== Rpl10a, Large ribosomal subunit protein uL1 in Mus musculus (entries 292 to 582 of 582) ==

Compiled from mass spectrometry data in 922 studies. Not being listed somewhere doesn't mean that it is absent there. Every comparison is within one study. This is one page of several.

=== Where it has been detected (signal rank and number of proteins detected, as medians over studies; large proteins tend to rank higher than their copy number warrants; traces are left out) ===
  thalamus | no. 1000 of 8800 (1 study)
  quadriceps muscle | no. 620 of 3100 (3 studies, 400 to 900)
  embryo | no. 820 of 5400 (2 studies, 99 to 1500)
  spinal cord | no. 640 of 3300 (5 studies, 260 to 780)
  circle of Willis | no. 720 of 4000 (1 study)
  gastrocnemius muscle | no. 650 of 3100 (6 studies, 580 to 1000)
  liver endothelial cells | no. 760 of 4100 (1 study)
  MH22a cells | no. 950 of 6300 (1 study)
  synovial fluid | no. 530 of 2000 (1 study)
  heart | no. 740 of 3700 (34 studies, middle half 590 to 910)
  sperm | no. 800 of 4200 (3 studies, 650 to 900)
  metaphase II oocytes | no. 510 of 1600 (1 study)
  brain | no. 910 of 5100 (41 studies, middle half 680 to 1200)
  flexor digitorum brevis muscle | no. 530 of 1700 (1 study)
  heart left ventricle | no. 650 of 2500 (6 studies, 300 to 970)
  aorta | no. 680 of 2800 (6 studies, 440 to 1000)
  tendon | no. 710 of 3000 (2 studies, 510 to 920)
  primary hepatocytes | no. 920 of 4900 (2 studies, 450 to 1400)
  tibialis anterior muscle | no. 580 of 2000 (3 studies, 460 to 600)
  frontal cortex | no. 860 of 4200 (3 studies, 630 to 940)
  forebrain | no. 900 of 4700 (2 studies, 850 to 950)
  blood plasma | no. 650 of 2400 (1 study)
  cortico-hippocampal neurons | no. 820 of 3800 (1 study)
  activated T cells | no. 630 of 2300 (1 study)
  heart infarct border zone | no. 720 of 2900 (1 study)
  ventral tegmental area | no. 760 of 3200 (1 study)
  striatum | no. 940 of 4900 (10 studies, middle half 780 to 1400)
  triceps brachii muscle | no. 600 of 2000 (1 study)
  spleen T cells | no. 790 of 3300 (1 study)
  oocytes | no. 630 of 2000 (7 studies, 170 to 920)
  hippocampus | no. 890 of 4100 (45 studies, middle half 740 to 1100)
  1-cell embryo | no. 630 of 2000 (2 studies, 480 to 780)
  colon tuft cells | no. 410 of 830 (1 study)
  hypothalamus | no. 900 of 3900 (9 studies, middle half 640 to 1200)
  activated CD4+ T cells | no. 980 of 4600 (2 studies, 680 to 1300)
  astrocytes | no. 1200 of 6800 (2 studies, 740 to 1700)
  8-cell embryo | no. 650 of 1900 (4 studies, 460 to 1100)
  type II pneumocytes | no. 630 of 1600 (1 study)
  trachea | no. 570 of 1300 (1 study)
  cardiomyocytes | no. 700 of 1800 (3 studies, 560 to 820)
  motor cortex | no. 770 of 2100 (1 study)
  muscle-tendon junction | no. 1000 of 3400 (1 study)
  aortic arch | no. 780 of 1900 (2 studies, 560 to 1000)
  olfactory bulb | no. 1100 of 3600 (3 studies, 600 to 1400)
  cortical neurons (Mus musculus with West Nile virus) | no. 1300 of 4800 (1 study)
  urine | no. 820 of 2000 (1 study)
  gonadal white adipose tissue | no. 600 of 1000 (1 study)
  2-cell embryo | no. 800 of 1800 (2 studies, 650 to 950)
  germinal vesicle oocytes | no. 1200 of 3800 (2 studies, 430 to 1900)
  morula | no. 760 of 1600 (3 studies, 200 to 860)
  MII oocytes | no. 1500 of 5200 (3 studies, 640 to 1500)
  late 1-cell embryo | no. 1500 of 5200 (2 studies)
  renal proximal tubule cells | no. 950 of 2000 (1 study)
  4-cell embryo | no. 960 of 2000 (3 studies, 500 to 1800)
  kidney cortex | no. 900 of 1700 (2 studies, 660 to 1100)
  cone photoreceptors | no. 740 of 1100 (1 study)
  medial prefrontal cortex | no. 1100 of 2400 (1 study)
  cerebrospinal fluid | no. 1200 of 2500 (2 studies)
  late 2-cell embryo | no. 1800 of 5200 (2 studies, 1800 to 1900)
  cochlea | no. 1000 of 1500 (1 study)
  nucleus accumbens | no. 1700 of 3600 (2 studies, 680 to 2700)
  midbrain | no. 2100 of 5100 (1 study)
  rectus femoris muscle | no. 1700 of 2700 (1 study)

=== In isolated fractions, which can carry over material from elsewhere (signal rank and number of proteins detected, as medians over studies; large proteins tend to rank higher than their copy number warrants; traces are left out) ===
  stem cells, chromatin | no. 28 of 4300 (1 study)
  neocortex, polysomes | no. 19 of 2000 (1 study)
  Engelbreth-Holm-Swarm sarcoma, extracellular matrix | no. 21 of 1600 (1 study)
  neocortex, 80S ribosomes | no. 30 of 2200 (1 study)
  J774 macrophages, light membranes | no. 44 of 3100 (1 study)
  placenta, extracellular vesicles | no. 29 of 1200 (1 study)
  frontal cortex, synaptosomes | no. 59 of 3000 (1 study)
  pluripotent stem cells, chromatin | no. 83 of 5600 (1 study)
  mesothelial cells, membranes | no. 91 of 6000 (1 study)
  brain, extracellular vesicles | no. 58 of 2300 (2 studies, 56 to 60)
  embryonic stem cells, mitotic chromosomes | no. 69 of 3100 (1 study)
  liver, extracellular vesicles | no. 47 of 1400 (1 study)
  hepatic stellate cells, cytosol | no. 75 of 3100 (1 study)
  embryonic stem cells, ribosome pellet | no. 37 of 730 (1 study)
  Matrigel, extracellular matrix | no. 31 of 460 (1 study)
  leptotene/zygotene spermatocytes, chromatin | no. 61 of 1700 (1 study)
  small intestinal epithelial cells, membranes | no. 120 of 6400 (1 study)
  hepatic stellate cells, membranes | no. 97 of 3900 (1 study)
  adipocytes, extracellular vesicles | no. 66 of 1800 (1 study)
  B16-F10 cells, protein aggregates | no. 58 of 1400 (1 study)
  small intestinal epithelial cells, cytosol | no. 120 of 4900 (1 study)
  mesothelial cells, cytosol | no. 110 of 4200 (1 study)
  embryonic stem cells, ribosome-associated proteins | no. 46 of 730 (1 study)
  bone marrow, cytoplasm | no. 160 of 7300 (1 study)
  C2C12 cells, cytoplasm | no. 160 of 6900 (1 study)
  C2C12 myotubes, culture medium | no. 69 of 1200 (1 study)
  embryonic stem cells, cytosol | no. 120 of 3300 (1 study)
  macrophages, ribosomes | no. 84 of 1400 (1 study)
  MC3T3-E1 cells, matrix vesicles | no. 90 of 1600 (1 study)
  embryonic tissues, ribosomes | no. 57 of 570 (1 study)
  GT1-7 cells, light organelle pellet | no. 140 of 3500 (1 study)
  brain microvessels, microvascular fragments | no. 240 of 9100 (1 study)
  kidney, ribosomes | no. 45 of 310 (1 study)
  9091 pancreatic cancer cells, culture medium | no. 140 of 2700 (1 study)
  gonadal white adipocytes, culture medium | no. 220 of 6900 (1 study)
  pancreas, soluble fraction | no. 180 of 4000 (1 study)
  liver, ribosomes | no. 50 of 280 (1 study)
  forebrain, ribosome-enriched fraction | no. 62 of 400 (1 study)
  Neuro-2a cells, soluble fraction | no. 110 of 1300 (1 study)
  splenic dendritic cells, intracellular compartment | no. 120 of 1500 (1 study)
  liver, nuclear extract | no. 260 of 6500 (1 study)
  embryonic stem cells, nucleus | no. 220 of 4200 (3 studies, 38 to 240)
  Neuro-2a cells, insoluble fraction | no. 97 of 800 (1 study)
  cytotoxic T cells, culture medium | no. 110 of 1000 (1 study)
  testis, 80S ribosomes | no. 130 of 1400 (1 study)
  bone marrow c-Kit+ cells, culture medium | no. 120 of 1000 (1 study)
  cancer-associated fibroblasts, culture medium | no. 220 of 3400 (1 study)
  cerebral cortex, cytosol | no. 340 of 8200 (1 study)
  embryonic fibroblasts, membranes | no. 230 of 3700 (1 study)
  8661 pancreatic cancer cells, culture medium | no. 190 of 2600 (1 study)
  pancreatic cancer cell lines, culture medium | no. 97 of 650 (1 study)
  kidney, extracted fraction | no. 180 of 2300 (1 study)
  pancreatic cancer cells, culture medium | no. 200 of 2800 (1 study)
  brain, ribosomes | no. 71 of 340 (1 study)
  MH-S cells, extracellular vesicles | no. 260 of 4300 (1 study)
  brain endothelial cells, culture medium | no. 180 of 2000 (1 study)
  lung, soluble fraction | no. 180 of 1900 (1 study)
  thymus, ribosomes | no. 62 of 230 (1 study)
  bone marrow-derived dendritic cells, phagosomes | no. 200 of 2300 (1 study)
  liver, membranes | no. 250 of 3500 (1 study)
  iKras PDAC cells, OOPS organic phase | no. 220 of 2600 (1 study)
  brown adipocytes, mitochondria | no. 240 of 3200 (1 study)
  E0771 LM2 cells, plasma membrane | no. 250 of 3300 (1 study)
  cortical cultures, culture medium (Mus musculus with Human alphaherpesvirus 1) | no. 220 of 2600 (1 study)
  cortical neurons, membranes | no. 190 of 1900 (1 study)
  cortical neuron soma, soma | no. 330 of 5800 (1 study)
  embryonic stem cells, acid-extracted histones | no. 150 of 1200 (1 study)
  astrocytes, culture medium | no. 260 of 3400 (1 study)
  Tm1 cells, culture medium | no. 140 of 940 (1 study)
  GT1-7 cells, mitochondria | no. 260 of 3400 (1 study)
  cortical cultures, culture medium | no. 230 of 2500 (1 study)
  inferior colliculus, synaptosome-enriched P2 fraction | no. 320 of 4700 (1 study)
  Melan-a cells, culture medium | no. 140 of 850 (1 study)
  tail tendon, soluble fraction | no. 240 of 2600 (1 study)
  brain endothelial cells, extracellular vesicles | no. 330 of 4900 (1 study)
  bone marrow-derived macrophages, culture medium | no. 160 of 1200 (1 study)
  induced regulatory T cells, cell surface | no. 230 of 2400 (1 study)
  bone marrow, membranes | no. 450 of 8500 (1 study)
  pachytene/diplotene/diakinesis spermatocytes, chromatin | no. 230 of 2000 (1 study)
  C2C12 cells, nucleus | no. 390 of 5800 (1 study)
  retina, membranes | no. 350 of 4200 (1 study)
  skeletal muscle, insoluble fraction | no. 230 of 1800 (1 study)
  MC38 cells, culture medium | no. 230 of 1800 (1 study)
  lung, nuclear extract | no. 500 of 7400 (1 study)
  liver, mitochondria | no. 280 of 2100 (6 studies, 140 to 350)
  embryonic stem cells, chromatin | no. 350 of 3400 (6 studies, 84 to 720)
  hippocampus, cytosol | no. 540 of 7800 (1 study)
  pancreas, extracellular matrix-enriched fraction | no. 210 of 1200 (1 study)
  RAW264.7 osteoclast-like cells, extracellular vesicles | no. 150 of 610 (1 study)
  brain, pericentric heterochromatin | no. 330 of 2800 (1 study)
  bone marrow neutrophils, neutrophil extracellular traps | no. 420 of 4600 (1 study)
  liver, nucleus | no. 330 of 2800 (1 study)
  intestinal organoids, mitochondria | no. 330 of 2700 (1 study)
  small intestine, extracellular vesicles | no. 190 of 900 (1 study)
  4T1 cells, extracellular vesicles | no. 210 of 1100 (1 study)
  kidney, nuclear extract | no. 550 of 7200 (1 study)
  brown adipose tissue, mitochondria | no. 430 of 4300 (1 study)
  primary hepatocytes, insoluble fraction | no. 310 of 2200 (1 study)
  lung, insoluble fraction | no. 300 of 2000 (1 study)
  MIN6 cells, extracellular vesicles | no. 220 of 1100 (1 study)
  liver, post-nuclear supernatant | no. 420 of 3800 (1 study)
  liver, cytoplasm | no. 560 of 6600 (1 study)
  hepatocytes, culture medium | no. 260 of 1400 (1 study)
  splenic dendritic cells, plasma membrane | no. 260 of 1400 (1 study)
  brain, nucleus | no. 390 of 3100 (1 study)
  embryonic fibroblasts, chromatin gradient fraction 4 | no. 310 of 1900 (1 study)
  retina photoreceptor segments, photoreceptor segments | no. 400 of 3000 (1 study)
  embryonic fibroblasts, chromatin gradient fraction 3 | no. 230 of 990 (1 study)
  embryonic fibroblasts, cytoplasm | no. 330 of 2000 (1 study)
  Renca cells, extracellular vesicles | no. 210 of 840 (1 study)
  cytotoxic T cells, extracellular vesicles | no. 290 of 1500 (1 study)
  primary hepatocytes, culture medium | no. 400 of 2900 (1 study)
  RAW264.7 cells, culture medium | no. 200 of 680 (1 study)
  embryonic fibroblasts, chromatin gradient fraction 2 | no. 330 of 1900 (1 study)
  bone marrow neutrophils, neutrophil extracellular traps (Mus musculus with SFTS virus) | no. 500 of 4200 (1 study)
  embryonic fibroblasts, culture medium | no. 260 of 1000 (1 study)
  embryonic stem cells, nuclear extract | no. 470 of 3200 (2 studies, 410 to 530)
  RAW264.7 cells, extracellular vesicles | no. 250 of 930 (1 study)
  skeletal muscle, soluble fraction | no. 460 of 3100 (1 study)
  liver, pericentric heterochromatin | no. 410 of 2100 (1 study)
  T-cell blasts, exosomes | no. 500 of 3100 (1 study)
  spinal cord, insoluble fraction | no. 570 of 3800 (1 study)
  heart left ventricle, soluble fraction | no. 580 of 3800 (1 study)
  heart, decellularized extracellular matrix | no. 480 of 2600 (1 study)
  tail tendon, high salt/SDS extract | no. 320 of 1100 (1 study)
  retina outer nuclear layer, outer nuclear layer | no. 530 of 3200 (1 study)
  hippocampus, P2 membrane fraction | no. 510 of 2900 (1 study)
  cerebral cortex, synaptosomes | no. 780 of 6400 (2 studies, 750 to 810)
  hippocampus, autophagic vesicles | no. 420 of 1800 (1 study)
  striatum, synaptosomes | no. 870 of 7800 (1 study)
  heart, mitochondria | no. 460 of 2000 (1 study)
  RAW264.7 cells, phagosomes | no. 550 of 2800 (1 study)
  hippocampus, synaptosomes | no. 730 of 4800 (5 studies, 360 to 1300)
  epiblast stem cells, chromatin | no. 670 of 4000 (1 study)
  dermal microvascular endothelial cells, extracellular vesicles | no. 620 of 3300 (1 study)
  lung, extracellular vesicles | no. 560 of 2600 (1 study)
  heart, membranes | no. 670 of 3800 (2 studies, 280 to 1100)
  T-cell blasts, T-cell immunological synaptosomes | no. 630 of 3300 (1 study)
  SCLC cells, extracellular vesicles | no. 550 of 2300 (1 study)
  brain, synaptoneurosomes | no. 760 of 4300 (1 study)
  forebrain excitatory neurons, nucleus | no. 580 of 2100 (1 study)
  iKras PDAC cells, RNA-bound proteins (OOPS interface) | no. 670 of 2600 (1 study)
  early differentiated embryonic stem cells, chromatin | no. 890 of 4200 (1 study)
  cerebral cortex, synaptoneurosomes | no. 1500 of 8600 (1 study)
  gastrocnemius muscle, soluble fraction | no. 1200 of 4300 (1 study)

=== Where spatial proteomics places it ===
  ribosome | kidney, liver, tibialis anterior muscle

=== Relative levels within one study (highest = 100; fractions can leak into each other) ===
  blastocyst 100, morula 52, germinal vesicle oocytes 17, 8-cell embryo 13, down to 2-cell embryo 7
  liver 100, kidney 46, brain 26
  intestinal crypt (Paneth cell-enriched) 100, intestinal villus 47, intestinal smooth muscle 32
  thymus 100, spleen 83, lung 32, kidney 18
  blastocyst 100, morula 59, 8-cell embryo 34, MII oocytes 27, down to late 2-cell embryo 17
  liver 100, kidney 54, brain 33
  bone marrow 100, spleen 85, large intestine 57, stomach 57, down to skeletal muscle 14
  dorsal root ganglion 100, paw skin 74, sciatic nerve 25, dorsal spinal cord 22
  fractions of neural stem cells: cytosol 100, whole 56, nucleus 23
  fractions of 4T1 cells: 2800 g pellet 100, large extracellular vesicles 58, blebbisomes 32, small extracellular vesicles 19, down to motile vesicles 10

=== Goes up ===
  low-quality vs standard-quality feeder layer, medium at 16 h, in conditioned medium of lethally irradiated mouse 3T3-J2 fibroblast feeder cells: 1.6× (n=3)
  8-cell embryo vs 4-cell embryo, in mouse oocytes and preimplantation embryos: 1.8× (n=3)
  high-fat diet vs normal chow diet, in aorta arch of adult male Ldlr-/- mice: 1.5× (n=5)
  LPS + IL-4 stimulation vs naive, in primary B cells from mouse lymph nodes, activated in culture: 1.8× (n=3)
  activated vs naive, in primary B cells from mouse lymph nodes: 4.1× (n=3)
  LPS and IL-4 (24 h) vs naive, in CD19+ B cells sorted from lymph nodes of adult C57BL/6 mice: 2.5× (n=3)
  anti-CD40 (40 h) vs naive, in B cells purified from lymph nodes of adult C57BL/6 mice: 1.7× (n=3)
  anti-CD40 + IL-4 (40 h) vs naive, in B cells purified from lymph nodes of adult C57BL/6 mice: 1.6× (n=3)
  anti-IgM (40 h) vs naive, in B cells purified from lymph nodes of adult C57BL/6 mice: 2.4× (n=3)
  anti-IgM + anti-CD40 (40 h) vs naive, in B cells purified from lymph nodes of adult C57BL/6 mice: 2.7× (n=3); this study has 2 more such comparisons
  blastocyst vs full-grown oocyte, in blastocysts from C57BL/6J female x PWK/PhJ male mice, cultured in vitro from 8-cell embryos vs full-grown oocytes of C57BL/6J female mice: 4.1× (n=2)
  mTOR inhibitor (2 days) vs normal E4.5, in single pre-implantation mouse embryos: 1.6× (n=5)
  Candida albicans infection (5 days) vs PBS injection, in flow-sorted bone marrow neutrophils of adult mice: 1.7× (n=3)
  CD3/CD28 stimulation for 48 h vs not stimulated, Foxk1 knockout, in CD8+ T cells from wild-type mice: 1.6× (n=4)
  DSS colitis day 80 vs healthy, in decellularized extracellular matrix of colon from mice: 1.7× (n=5)
  lysolecithin lesion at 7 dpi vs no injection, in corpus callosum of mice: quantified only in 7 dpi (n=4)
  lysolecithin lesion at 14 dpi vs no injection, in corpus callosum of mice: quantified only in 14 dpi (n=5)
  8 weeks high-fat diet vs 8 weeks regular chow, in epididymal visceral white adipose tissue of mice: 1.8× (n=5)
  4 weeks high-fat diet then 4 weeks chow vs 8 weeks regular chow, in epididymal visceral white adipose tissue of mice: 1.7× (n=5)
  LPS (6 h) vs untreated, in MARCKS knockout cells, in immortalized mouse macrophages with CRISPR MARCKS knockout: 1.7× (n=3)
  LPS (24 h) vs untreated, in MARCKS knockout cells, in immortalized mouse macrophages with CRISPR MARCKS knockout: 1.5× (n=3)
  wild-type Citrobacter rodentium infection vs uninfected, in intestinal epithelial cells isolated from the colon of mice: 1.5× (n=2)
  DEN-induced tumor vs nontumor tissue of DEN-treated mice, in mitochondria isolated from liver of adult C3H/HeJ mice: 1.7× (n=9)
  SEKI melanoma xenograft cachexia vs tumour-free controls, females, in liver of BALB/c nude mice: 1.3× (n=2)
  p62 T352A knock-in vs p62 wild type, both with hepatocyte Atg7 knockout, in cytoplasmic fraction of livers from 3-month-old C57BL/6 mice: 1.5×
  HCC recurrence vs no recurrence, in distant normal liver tissue of mice with hepatocellular carcinoma: 2.1× (n=7)
  osmotic stress (sucrose 450 mosm/L, 24 h) vs control medium, both mock transfected, in mouse embryonic fibroblast (MEF) cells: 1.9× (n=5)
  APP NL-G-F knock-in vs wild type, 12 months old, in CD11b-positive microglia isolated from cerebrum of mice: 1.5× (n=3)
  morula vs 8-cell embryo, in mouse oocytes and pre-implantation embryos, zona pellucida removed: 3.8× (n=2)
  morula vs 8-cell embryo, in mouse oocytes and preimplantation embryos: 1.6× (n=3)
  24 h activation with anti-CD3/CD28 vs resting, young mice, in naive CD4+ T cells purified from spleens of mice: 1.7× (n=3)
  Pkp2 conditional knockout vs control, in right ventricle of mice: 1.4× (n=5)
  activated (CD11a-positive) vs control (CD11a-negative) CD4+ T cells, in P2rx7 knockout mice, in flow-sorted splenic CD4+ T cells from Plasmodium chabaudi-infected mice at day 6 of infection: 1.6× (n=3)
  corneal abrasion (18 h) vs basal, in Pax6+/+ mice, in tears of adult female mice: 1.6× (n=5)

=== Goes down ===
  trametinib plus nintedanib (3 days) vs untreated, in secreted proteins in concentrated culture supernatant of mouse 9091 pancreatic cancer cells: 2× (n=3)
  trametinib plus nintedanib (7 days) vs untreated, in secreted proteins in concentrated culture supernatant of mouse 9091 pancreatic cancer cells: 2× (n=3)
  obese vs lean mice, ultracentrifugation-isolated AdEVs, in adipocyte-derived extracellular vesicles from epididymal white adipose tissue of male C57BL/6J mice, isolated by ultracentrifugation: 1.9× (n=4)
  quizartinib (24 h) vs untreated, in mouse Ba/F3 cells expressing FLT3-ITD with the insertion in the juxtamembrane domain: 1.7× (n=4)
  4 weeks vs 1 week of age, in brain of C57BL/6J mice: 1.6× (n=9)
  ZNG1 mutant vs wild type, both with Beng50, in cultured mouse cells with mutant ZNG1 vs cultured mouse cells with wild-type ZNG1: 2.4× (n=4)
  Dmxl1 and Dmxl2 double knockout vs control sgRNA, in conditioned Opti-MEM medium (secretome) of doxycycline-induced Cas9 mouse embryonic fibroblasts: 1.7× (n=5)
  2i + LIF medium vs serum + LIF medium, in chromatin purified by SPACE from 46C mouse embryonic stem cells: 1.6× (n=2)
  day 4 neutrophils vs day 0 progenitors, control cells, in neutrophils differentiated from mouse Hoxb8 cells for 4 days vs mouse Hoxb8 cell-derived progenitors, before differentiation: 2.8× (n=3)
  postnatal day 30 vs postnatal day 1, wild type, in whole lenses of postnatal day 30 C57BL/6J mice vs whole lenses of postnatal day 1 C57BL/6J mice: 1.3× (n=3)
  hepatocyte-specific Atg7 knockout vs control, in cytoplasmic fraction of livers from 3-month-old C57BL/6 mice: 1.8×
  day 21 vs day 7 of osteogenic differentiation, in matrix vesicles isolated from extracellular matrix of MC3T3-E1 mouse osteoblast cultures: 4.4× (n=3)
  Ndufs4 knockout vs non-targeting control, in allograft tumors of mouse melanoma cells grown in C57BL/6 mice: 1.3× (n=4)
  p300/CBP double knockout (day 5) vs wild type, in tibialis anterior skeletal muscle of adult mice: 1.4× (n=3)

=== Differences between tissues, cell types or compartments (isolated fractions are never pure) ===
  MoVes vs small EVs, in extracellular vesicles from mouse 4T1 breast cancer cells: 1.7× lower (n=3)
  MoVes vs large EVs, in extracellular vesicles from mouse 4T1 breast cancer cells: 6.4× lower (n=3)
  brain capillary fraction vs whole brain lysate, in Mus musculus: 2× higher (n=4)
  isolated brain endothelial cells vs full brain tissue, in Mus musculus: 2.2× higher (n=4)
  dorsal spinal cord vs dorsal root ganglia, in Mus musculus: 4.3× lower (n=6)
  heart vs skeletal muscle, in Mus musculus: 1.5× lower (n=4)
  crypt region (Paneth cell-enriched) vs villi, in laser-capture microdissected regions of mouse small intestine: 2.1× higher (n=3)
  crypt region (Paneth cell-enriched) vs smooth muscle, in laser-capture microdissected regions of mouse small intestine: 3.3× higher (n=3)
  kidney vs brain, in Mus musculus: 1.8× higher (n=2)
  kidney vs brain, in Mus musculus: 1.6× higher (n=2)
  kidney vs liver, ZT4, in Mus musculus nuclear extract: 2.1× lower (n=3)
  kidney vs liver, ZT7, in Mus musculus nuclear extract: 3.5× lower (n=3)
  liver vs brain, in Mus musculus: 3.8× higher (n=2)
  liver vs brain, in Mus musculus: 3× higher (n=2)
  lung vs liver, ZT7, in Mus musculus nuclear extract: 5.1× lower (n=3)
  nucleus vs whole cell input, in mouse neural stem cells: 2.4× lower (n=4)
  nucleus vs cytosol, in mouse neural stem cells: 4.3× lower (n=4)
  type IIx vs type I fibers, in myosin-heavy-chain-immunolabeled, laser-microdissected skeletal muscle fibers from soleus and tibialis anterior of wild-type mice: 2.6× lower (n=13)
  type IIx vs type IIb fibers, in myosin-heavy-chain-immunolabeled, laser-microdissected skeletal muscle fibers from soleus and tibialis anterior of wild-type mice: 2.2× lower (n=13)
  TIS vs parental cell lysate, in Mus musculus T-cell blasts: 4.7× lower (n=3)
  exosomes vs parental cell lysate, in Mus musculus T-cell blasts: 2.2× lower (n=3)
  TIS vs parental cell lysate, in Mus musculus T-cell blasts: 2.2× lower (n=3)
  exosomes vs parental cell lysate, in Mus musculus T-cell blasts: 1.9× lower (n=3)

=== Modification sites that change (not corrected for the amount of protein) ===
  K156 and/or K160 ubiquitylation (GlyGly on lysine) (P53026): MuRF1 overexpression vs empty vector control, in tibialis anterior muscle of adult C57BL/6 mice electroporated with plasmid: 3.1× lower (n=4)